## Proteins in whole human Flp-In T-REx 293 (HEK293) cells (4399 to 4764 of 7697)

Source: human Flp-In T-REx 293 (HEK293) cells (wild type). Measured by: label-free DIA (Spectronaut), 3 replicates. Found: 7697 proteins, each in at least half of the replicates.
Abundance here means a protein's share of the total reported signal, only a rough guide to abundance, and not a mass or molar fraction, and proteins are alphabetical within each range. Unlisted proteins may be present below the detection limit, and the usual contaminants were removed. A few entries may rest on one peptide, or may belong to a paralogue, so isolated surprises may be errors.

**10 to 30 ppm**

| symbol | protein name |
| --- | --- |
| ABAT | 4-aminobutyrate aminotransferase, mitochondrial |
| ABCB6 | ATP-binding cassette sub-family B member 6 |
| ACBD5 | Acyl-CoA-binding domain-containing protein 5 |
| ADAM15 | Disintegrin and metalloproteinase domain-containing protein 15 |
| AEBP2 | Zinc finger protein AEBP2 |
| AFF4 | AF4/FMR2 family member 4 |
| AGTPBP1 | Cytosolic carboxypeptidase 1 |
| AK3 | GTP:AMP phosphotransferase AK3, mitochondrial |
| AKAP9 | A-kinase anchor protein 9 |
| ALG11 | GDP-Man:Man(3)GlcNAc(2)-PP-Dol alpha-1,2-mannosyltransferase |
| ALKBH6 | Probable RNA/DNA demethylase ALKBH6 |
| AMMECR1L | AMMECR1-like protein |
| AMOT | Angiomotin |
| ANAPC10 | Anaphase-promoting complex subunit 10 |
| ANKS1A | Ankyrin repeat and SAM domain-containing protein 1A |
| ANXA3 | Annexin A3 |
| AP5S1 | AP-5 complex subunit sigma-1 |
| APBB1 | Amyloid beta precursor protein binding family B member 1 |
| APLP2 | Amyloid beta precursor like protein 2 |
| ARFGEF2 | Brefeldin A-inhibited guanine nucleotide-exchange protein 2 |
| ARHGAP40 | Rho GTPase-activating protein 40 |
| ARHGAP8 | Rho GTPase-activating protein 8 |
| ARHGEF12 | Rho guanine nucleotide exchange factor 12 |
| ARMCX3 | Armadillo repeat-containing X-linked protein 3 |
| ARRB1 | Beta-arrestin-1 |
| ARRDC1 | Arrestin domain-containing protein 1 |
| ATAD2B | ATPase family AAA domain-containing protein 2B |
| ATAD5 | ATPase family AAA domain-containing protein 5 |
| ATG13 | Autophagy-related protein 13 |
| ATM | Serine-protein kinase ATM |
| ATP11A | Phospholipid-transporting ATPase IH |
| ATP6V0D1 | V-type proton ATPase subunit d 1 |
| ATRIP | ATR-interacting protein |
| AURKA | Aurora kinase A |
| AVEN | Cell death regulator Aven |
| AVL9 | Late secretory pathway protein AVL9 homolog |
| BAG3 | BAG family molecular chaperone regulator 3 |
| BCAS3 | BCAS3 microtubule associated cell migration factor |
| BPHL | Serine hydrolase BPHL |
| BRAF | Serine/threonine-protein kinase B-raf |
| BUB1 | Mitotic checkpoint serine/threonine-protein kinase BUB1 |
| C11orf68 | UPF0696 protein C11orf68 |
| C2orf69 | Mitochondrial protein C2orf69 |
| C7orf25 | UPF0415 protein C7orf25 |
| C9orf78 | Splicing factor C9orf78 |
| CACNA2D1 | Voltage-dependent calcium channel subunit alpha-2/delta-1 |
| CADM4 | Cell adhesion molecule 4 |
| CAMK4 | Calcium/calmodulin-dependent protein kinase type IV |
| CBLL1 | E3 ubiquitin-protein ligase Hakai |
| CCDC59 | Thyroid transcription factor 1-associated protein 26 |
| CCDC97 | Coiled-coil domain-containing protein 97 |
| CCZ1B/CCZ1 | Vacuolar fusion protein CCZ1 homolog B |
| CD46 | Membrane cofactor protein |
| CDCA7L | Cell division cycle-associated 7-like protein |
| CDH2 | Cadherin-2 |
| CENPM | Centromere protein M |
| CEP290 | Centrosomal protein of 290 kDa |
| CEP41 | Centrosomal protein of 41 kDa |
| CEP43 | Centrosomal protein 43 |
| CEP85 | Centrosomal protein of 85 kDa |
| CEP97 | Centrosomal protein of 97 kDa |
| CHCHD4 | Mitochondrial intermembrane space import and assembly protein 40 |
| CHMP6 | Charged multivesicular body protein 6 |
| CHURC1 | Protein Churchill |
| CIAO2B | Cytosolic iron-sulfur assembly component 2B |
| CIAO3 | Cytosolic iron-sulfur assembly component 3 |
| CLCN5 | H(+)/Cl(-) exchange transporter 5 |
| CLGN | Calmegin |
| CLIP2 | CAP-Gly domain-containing linker protein 2 |
| CMTM6 | CKLF-like MARVEL transmembrane domain-containing protein 6 |
| CNOT2 | CCR4-NOT transcription complex subunit 2 |
| CNOT4 | CCR4-NOT transcription complex subunit 4 |
| CNOT6L | CCR4-NOT transcription complex subunit 6-like |
| CNOT8 | CCR4-NOT transcription complex subunit 8 |
| COG1 | Conserved oligomeric Golgi complex subunit 1 |
| COQ3 | Ubiquinone biosynthesis O-methyltransferase, mitochondrial |
| CRIPT | Cysteine-rich PDZ-binding protein |
| CUEDC2 | CUE domain-containing protein 2 |
| CYTH1 | Cytohesin-1 |
| D2HGDH | D-2-hydroxyglutarate dehydrogenase, mitochondrial |
| DACH1 | Dachshund homolog 1 |
| DBI | Acyl-CoA-binding protein |
| DCTN6 | Dynactin subunit 6 |
| DDA1 | DET1- and DDB1-associated protein 1 |
| DDB2 | DNA damage-binding protein 2 |
| DEDD | Death effector domain-containing protein |
| DHTKD1 | 2-oxoadipate dehydrogenase complex component E1 |
| DIAPH2 | Protein diaphanous homolog 2 |
| DIPK2A | Divergent protein kinase domain 2A |
| DNA2 | DNA replication ATP-dependent helicase/nuclease DNA2 |
| DOCK4 | Dedicator of cytokinesis protein 4 |
| DOCK5 | Dedicator of cytokinesis protein 5 |
| DONSON | Protein downstream neighbor of Son |
| DOP1B | Protein DOP1B |
| DPF1 | Zinc finger protein neuro-d4 |
| DPP8 | Dipeptidyl peptidase 8 |
| DPYSL4 | Dihydropyrimidinase-related protein 4 |
| DROSHA | Ribonuclease 3 |
| DTNBP1 | Dysbindin |
| DYNLT3 | Dynein light chain Tctex-type 3 |
| EAF1 | ELL-associated factor 1 |
| ELOVL7 | Very long chain fatty acid elongase 7 |
| ELP4 | Elongator complex protein 4 |
| EPHB4 | Ephrin type-B receptor 4 |
| ERLEC1 | Endoplasmic reticulum lectin 1 |
| ETNK1 | Ethanolamine kinase 1 |
| EXOC1 | Exocyst complex component 1 |
| EXT2 | Exostosin-2 |
| FAM118B | Protein FAM118B |
| FAM120C | Constitutive coactivator of PPAR-gamma-like protein 2 |
| FAM234A | Protein FAM234A |
| FAN1 | Fanconi-associated nuclease 1 |
| FBRS | Probable fibrosin-1 |
| FBXL20 | F-box/LRR-repeat protein 20 |
| FCHO2 | F-BAR domain only protein 2 |
| FEZ2 | Fasciculation and elongation protein zeta-2 |
| FHL3 | Four and a half LIM domains protein 3 |
| FIGNL1 | Fidgetin-like protein 1 |
| FNBP1L | Formin-binding protein 1-like |
| FRA10AC1 | Protein FRA10AC1 |
| FREM2 | FRAS1-related extracellular matrix protein 2 |
| FUNDC2 | FUN14 domain-containing protein 2 |
| GALNT7 | N-acetylgalactosaminyltransferase 7 |
| GGA3 | ADP-ribosylation factor-binding protein GGA3 |
| GGPS1 | Geranylgeranyl pyrophosphate synthase |
| GID8 | Glucose-induced degradation protein 8 homolog |
| GLCE | D-glucuronyl C5-epimerase |
| GLT8D1 | Glycosyltransferase 8 domain-containing protein 1 |
| GNAQ | Guanine nucleotide-binding protein G(q) subunit alpha |
| GPAT3 | Glycerol-3-phosphate acyltransferase 3 |
| GPX8 | Probable glutathione peroxidase 8 |
| GRB10 | Growth factor receptor-bound protein 10 |
| GSN | Gelsolin |
| GTF2E1 | General transcription factor IIE subunit 1 |
| GTPBP8 | GTP-binding protein 8 |
| HACD2 | Very-long-chain (3R)-3-hydroxyacyl-CoA dehydratase 2 |
| HARS2 | Histidine--tRNA ligase, mitochondrial |
| HAUS4 | HAUS augmin-like complex subunit 4 |
| HAX1 | HCLS1-associated protein X-1 |
| HDAC3 | Histone deacetylase 3 |
| HDHD2 | Haloacid dehalogenase-like hydrolase domain-containing protein 2 |
| HEATR5B | HEAT repeat-containing protein 5B |
| HMMR | Hyaluronan mediated motility receptor |
| HOXB8 | Homeobox protein Hox-B8 |
| HOXB9 | Homeobox protein Hox-B9 |
| HS1BP3 | HCLS1-binding protein 3 |
| HSD17B7 | 3-keto-steroid reductase/17-beta-hydroxysteroid dehydrogenase 7 |
| HSPA13 | Heat shock 70 kDa protein 13 |
| IFRD2 | Interferon-related developmental regulator 2 |
| IMPACT | Protein IMPACT |
| IPO13 | Importin-13 |
| IQGAP3 | Ras GTPase-activating-like protein IQGAP3 |
| IRF2BPL | Probable E3 ubiquitin-protein ligase IRF2BPL |
| ISCA2 | Iron-sulfur cluster assembly 2 homolog, mitochondrial |
| ITGA2 | Integrin alpha-2 |
| ITGAV | Integrin alpha-V |
| ITM2B | Integral membrane protein 2B |
| JMJD4 | 2-oxoglutarate and iron-dependent oxygenase JMJD4 |
| KBTBD11 | Kelch repeat and BTB domain-containing protein 11 |
| KCTD3 | BTB/POZ domain-containing protein KCTD3 |
| KDM3A | Lysine-specific demethylase 3A |
| KIF15 | Kinesin-like protein KIF15 |
| KIF20B | Kinesin-like protein KIF20B |
| KLHL18 | Kelch-like protein 18 |
| KTI12 | Protein KTI12 homolog |
| L3MBTL2 | Lethal(3)malignant brain tumor-like protein 2 |
| LDAH | Lipid droplet-associated hydrolase |
| LGALS1 | Galectin-1 |
| LIG4 | DNA ligase 4 |
| LRRC57 | Leucine-rich repeat-containing protein 57 |
| LRRC8C | Volume-regulated anion channel subunit LRRC8C |
| LRRFIP1 | Leucine-rich repeat flightless-interacting protein 1 |
| MAP3K20 | Mitogen-activated protein kinase kinase kinase 20 |
| MAP7D1 | MAP7 domain-containing protein 1 |
| MARK1 | Serine/threonine-protein kinase MARK1 |
| MBD2 | Methyl-CpG-binding domain protein 2 |
| MED15 | Mediator of RNA polymerase II transcription subunit 15 |
| MED20 | Mediator of RNA polymerase II transcription subunit 20 |
| METTL14 | N(6)-adenosine-methyltransferase non-catalytic subunit METTL14 |
| MFGE8 | Lactadherin |
| MFN2 | Mitofusin-2 |
| MGAT1 | Alpha-1,3-mannosyl-glycoprotein 2-beta-N-acetylglucosaminyltransferase |
| MGME1 | Mitochondrial genome maintenance exonuclease 1 |
| MIOS | GATOR2 complex protein MIOS |
| MIX23 | Protein MIX23 |
| MOB2 | MOB kinase activator 2 |
| MON1B | Vacuolar fusion protein MON1 homolog B |
| MPP2 | MAGUK p55 subfamily member 2 |
| MPZL1 | Myelin protein zero-like protein 1 |
| MRPL51 | Large ribosomal subunit protein mL51 |
| MRPS10 | Small ribosomal subunit protein uS10m |
| MSI1 | RNA-binding protein Musashi homolog 1 |
| MT-ND5 | NADH-ubiquinone oxidoreductase chain 5 |
| MTERF3 | Transcription termination factor 3, mitochondrial |
| MTF2 | Metal-response element-binding transcription factor 2 |
| MTX3 | Metaxin-3 |
| MUL1 | Mitochondrial ubiquitin ligase activator of NFKB 1 |
| MYCBP2 | E3 ubiquitin-protein ligase MYCBP2 |
| NCR3LG1 | Natural cytotoxicity triggering receptor 3 ligand 1 |
| NDOR1 | NADPH-dependent diflavin oxidoreductase 1 |
| NDST1 | Bifunctional heparan sulfate N-deacetylase/N-sulfotransferase 1 |
| NDUFB1 | NADH dehydrogenase [ubiquinone] 1 beta subcomplex subunit 1 |
| NDUFS6 | NADH dehydrogenase [ubiquinone] iron-sulfur protein 6, mitochondrial |
| NEDD4 | E3 ubiquitin-protein ligase NEDD4 |
| NENF | Neudesin |
| NFATC2IP | NFATC2-interacting protein |
| NFS1 | Cysteine desulfurase |
| NFYA | Nuclear transcription factor Y subunit alpha |
| NHEJ1 | Non-homologous end-joining factor 1 |
| NIN | Ninein |
| NIPSNAP2 | Protein NipSnap homolog 2 |
| NKX2-5 | Homeobox protein Nkx-2.5 |
| NMT2 | Glycylpeptide N-tetradecanoyltransferase 2 |
| NOCT | Nocturnin |
| NOL8 | Nucleolar protein 8 |
| NR2F6 | Nuclear receptor subfamily 2 group F member 6 |
| NUDT1 | Oxidized purine nucleoside triphosphate hydrolase |
| NUDT16 | U8 snoRNA-decapping enzyme |
| NUDT9 | ADP-ribose pyrophosphatase, mitochondrial |
| NUF2 | Kinetochore protein Nuf2 |
| ODR4 | Protein odr-4 homolog |
| ORMDL1 | ORM1-like protein 1 |
| OSBPL6 | Oxysterol-binding protein-related protein 6 |
| P3H3 | Prolyl 3-hydroxylase 3 |
| PACS1 | Phosphofurin acidic cluster sorting protein 1 |
| PARD6B | Partitioning defective 6 homolog beta |
| PARP4 | Protein mono-ADP-ribosyltransferase PARP4 |
| PAXIP1 | PAX-interacting protein 1 |
| PDPK1 | 3-phosphoinositide-dependent protein kinase 1 |
| PDSS1 | All trans-polyprenyl-diphosphate synthase PDSS1 |
| PDZD11 | PDZ domain-containing protein 11 |
| PDZD8 | PDZ domain-containing protein 8 |
| PEX11B | Peroxisomal membrane protein 11B |
| PEX3 | Peroxisomal biogenesis factor 3 |
| PFDN4 | Prefoldin subunit 4 |
| PFDN5 | Prefoldin subunit 5 |
| PFKFB2 | 6-phosphofructo-2-kinase/fructose-2,6-bisphosphatase 2 |
| PHF23 | PHD finger protein 23 |
| PI4KB | Phosphatidylinositol 4-kinase beta |
| PIGW | Glucosaminyl-phosphatidylinositol-acyltransferase PIGW |
| PKMYT1 | Membrane-associated tyrosine- and threonine-specific cdc2-inhibitory kinase |
| PLEKHA1 | Pleckstrin homology domain-containing family A member 1 |
| PLEKHJ1 | Pleckstrin homology domain-containing family J member 1 |
| PNMA2 | Paraneoplastic antigen Ma2 |
| POFUT2 | GDP-fucose protein O-fucosyltransferase 2 |
| POLR2D | DNA-directed RNA polymerase II subunit RPB4 |
| POLR3G | DNA-directed RNA polymerase III subunit RPC7 |
| POLR3H | DNA-directed RNA polymerase III subunit RPC8 |
| PPCDC | Phosphopantothenoylcysteine decarboxylase |
| PPHLN1 | Periphilin-1 |
| PPP1R2 | Protein phosphatase inhibitor 2 |
| PPP2R2D | Serine/threonine-protein phosphatase 2A 55 kDa regulatory subunit B delta isoform |
| PRELID1 | PRELI domain-containing protein 1, mitochondrial |
| PRKD1 | Serine/threonine-protein kinase D1 |
| PRKD3 | Serine/threonine-protein kinase D3 |
| PRXL2B | Prostamide/prostaglandin F synthase |
| PTER | N-acetyltaurine hydrolase |
| PTGR2 | Prostaglandin reductase 2 |
| PTPRK | Receptor-type tyrosine-protein phosphatase kappa |
| PUS7L | Pseudouridylate synthase PUS7L |
| PVR | Poliovirus receptor |
| QPRT | Nicotinate-nucleotide pyrophosphorylase [carboxylating] |
| RAB11FIP1 | Rab11 family-interacting protein 1 |
| RABGAP1L | Rab GTPase-activating protein 1-like |
| RABL2A/RABL2B | Rab-like protein 2A |
| RAD1 | Cell cycle checkpoint protein RAD1 |
| RADX | RPA-related protein RADX |
| RAPGEF6 | Rap guanine nucleotide exchange factor 6 |
| RBM45 | RNA-binding protein 45 |
| RCC1L | RCC1-like G exchanging factor-like protein |
| RECQL5 | ATP-dependent DNA helicase Q5 |
| REPS1 | RalBP1-associated Eps domain-containing protein 1 |
| RETSAT | All-trans-retinol 13,14-reductase |
| RICTOR | Rapamycin-insensitive companion of mTOR |
| RMC1 | Regulator of MON1-CCZ1 complex |
| RMDN1 | Regulator of microtubule dynamics protein 1 |
| RNF113A | E3 ubiquitin-protein ligase RNF113A |
| RSBN1 | Lysine-specific demethylase 9 |
| RSBN1L | Lysine-specific demethylase RSBN1L |
| SAC3D1 | SAC3 domain-containing protein 1 |
| SAMD1 | Sterile alpha motif domain-containing protein 1 |
| SAP130 | Histone deacetylase complex subunit SAP130 |
| SEC24D | Protein transport protein Sec24D |
| SELENON | Selenoprotein N |
| SELENOS | Selenoprotein S |
| SEPHS2 | Selenide, water dikinase 2 |
| SEPTIN3 | Neuronal-specific septin-3 |
| SEPTIN6 | Septin-6 |
| SESN1 | Sestrin-1 |
| SETD1A | Histone-lysine N-methyltransferase SETD1A |
| SGPP1 | Sphingosine-1-phosphate phosphatase 1 |
| SKA1 | SKA complex subunit 1 |
| SLAIN1 | SLAIN motif-containing protein 1 |
| SLC2A3 | Solute carrier family 2, facilitated glucose transporter member 3 |
| SLC30A5 | Proton-coupled zinc antiporter SLC30A5 |
| SLC30A6 | Zinc transporter 6 |
| SLC30A9 | Proton-coupled zinc antiporter SLC30A9, mitochondrial |
| SLC35B1 | Solute carrier family 35 member B1 |
| SLC35E1 | Solute carrier family 35 member E1 |
| SLC4A2 | Anion exchange protein 2 |
| SLC5A6 | Sodium-dependent multivitamin transporter |
| SLC6A8 | Sodium- and chloride-dependent creatine transporter 1 |
| SNIP1 | Smad nuclear-interacting protein 1 |
| SNTB1 | Beta-1-syntrophin |
| SPIN1 | Spindlin-1 |
| STAT2 | Signal transducer and activator of transcription 2 |
| STX18 | Syntaxin-18 |
| TAF11 | Transcription initiation factor TFIID subunit 11 |
| TAF5 | Transcription initiation factor TFIID subunit 5 |
| TAF5L | TAF5-like RNA polymerase II p300/CBP-associated factor-associated factor 65 kDa subunit 5L |
| TAF6 | Transcription initiation factor TFIID subunit 6 |
| TANGO6 | Transport and Golgi organization protein 6 homolog |
| TARBP2 | RISC-loading complex subunit TARBP2 |
| TBC1D5 | TBC1 domain family member 5 |
| TBP | TATA-box-binding protein |
| TCEAL4 | Transcription elongation factor A protein-like 4 |
| TET1 | Methylcytosine dioxygenase TET1 |
| THTPA | Thiamine-triphosphatase |
| TJAP1 | Tight junction-associated protein 1 |
| TKFC | Triokinase/FMN cyclase |
| TMEM115 | Transmembrane protein 115 |
| TMEM126A | Transmembrane protein 126A |
| TMEM208 | Transmembrane protein 208 |
| TMEM223 | Transmembrane protein 223 |
| TOPBP1 | DNA topoisomerase 2-binding protein 1 |
| TPGS1 | Tubulin polyglutamylase complex subunit 1 |
| TPP1 | Tripeptidyl-peptidase 1 |
| TRABD | TraB domain-containing protein |
| TRAF6 | TNF receptor-associated factor 6 |
| TRAPPC8 | Trafficking protein particle complex subunit 8 |
| TRIM32 | E3 ubiquitin-protein ligase TRIM32 |
| TRIM9 | E3 ubiquitin-protein ligase TRIM9 |
| TRIT1 | tRNA dimethylallyltransferase |
| TRPC4AP | Short transient receptor potential channel 4-associated protein |
| TTC38 | Tetratricopeptide repeat protein 38 |
| UBA5 | Ubiquitin-like modifier-activating enzyme 5 |
| UBAC2 | Ubiquitin-associated domain-containing protein 2 |
| UBAP1 | Ubiquitin-associated protein 1 |
| UBE2B | Ubiquitin-conjugating enzyme E2 B |
| USF1 | Upstream stimulatory factor 1 |
| USP1 | Ubiquitin carboxyl-terminal hydrolase 1 |
| USP3 | Ubiquitin carboxyl-terminal hydrolase 3 |
| USP33 | Ubiquitin carboxyl-terminal hydrolase 33 |
| UTP23 | rRNA-processing protein UTP23 homolog |
| VAMP2 | Vesicle-associated membrane protein 2 |
| VPS33B | Vacuolar protein sorting-associated protein 33B |
| WAC | WW domain-containing adapter protein with coiled-coil |
| WBP4 | WW domain-binding protein 4 |
| WDFY1 | WD repeat and FYVE domain-containing protein 1 |
| WDR37 | WD repeat-containing protein 37 |
| WDR47 | WD repeat-containing protein 47 |
| WDR76 | WD repeat-containing protein 76 |
| WFS1 | Wolframin |
| WRN | Bifunctional 3'-5' exonuclease/ATP-dependent helicase WRN |
| WWP2 | NEDD4-like E3 ubiquitin-protein ligase WWP2 |
| XXYLT1 | Xyloside xylosyltransferase 1 |
| ZDHHC17 | Palmitoyltransferase ZDHHC17 |
| ZFYVE21 | Zinc finger FYVE domain-containing protein 21 |
| ZMYM3 | Zinc finger MYM-type protein 3 |
| ZNF143 | Zinc finger protein 143 |
| ZNF24 | Zinc finger protein 24 |
| ZNF444 | Zinc finger protein 444 |
| ZNF689 | Zinc finger protein 689 |
| ZNF711 | Zinc finger protein 711 |
| ZNF830 | Zinc finger protein 830 |
| ZNRD2 | Protein ZNRD2 |